**GMPS-associated proteins purified from human HEK293T cells**

GMP synthase (GMPS) was used as bait for affinity purification from human HEK293T cells, and the co-purifying proteins were compared with purifications from cells without bait. Besides its metabolic role in guanine nucleotide synthesis, GMPS binds the deubiquitinase USP7 and stimulates its activity. The study maps the protein network around USP7, which is linked to Polycomb complexes and histone H2A ubiquitylation.

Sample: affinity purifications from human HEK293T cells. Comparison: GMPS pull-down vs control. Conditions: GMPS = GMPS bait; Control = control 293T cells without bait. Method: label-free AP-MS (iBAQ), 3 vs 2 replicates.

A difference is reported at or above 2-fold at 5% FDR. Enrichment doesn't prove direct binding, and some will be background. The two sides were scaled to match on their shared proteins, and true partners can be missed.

Of 102 proteins compared, 6 were enriched.

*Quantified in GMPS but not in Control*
* GMPS – GMP synthase [glutamine-hydrolyzing] [P49915] | 3/3 replicates
* USP7 – Ubiquitin carboxyl-terminal hydrolase 7 [Q93009] | 3/3 replicates
* TRIM27 – Zinc finger protein RFP [P14373] | 3/3 replicates
* RADX – RPA-related protein RADX [Q6NSI4] | 3/3 replicates
* DHX40 – Probable ATP-dependent RNA helicase DHX40 [Q8IX18] | 3/3 replicates
* PPIL4 – Peptidyl-prolyl cis-trans isomerase-like 4 [Q8WUA2] | 3/3 replicates

The bait co-purifies with USP7 and the E3 ligase TRIM27, which fits a complex of GMPS, USP7 and TRIM27. RADX, DHX40 and PPIL4 were also found only with the bait. Because these proteins were not detected in the control purifications, they have no fold-change estimates.